Tc00.1047053506839.60, Tyrosine specific protein phosphatase, putative, Trypanosoma cruzi

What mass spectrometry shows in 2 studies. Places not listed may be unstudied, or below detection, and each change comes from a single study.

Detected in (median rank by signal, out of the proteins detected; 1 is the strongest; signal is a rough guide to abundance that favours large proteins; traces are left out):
cultured cells (Trypanosoma cruzi with Rattus norvegicus)	#1800 of 3100 (1 study)
amastigotes	#2400 of 4700 (1 study)
cultured cells	#2100 of 3200 (1 study)

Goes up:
Trypanosoma cruzi CL Brener parasites | amastigote vs epimastigote stage | 4x (n=8)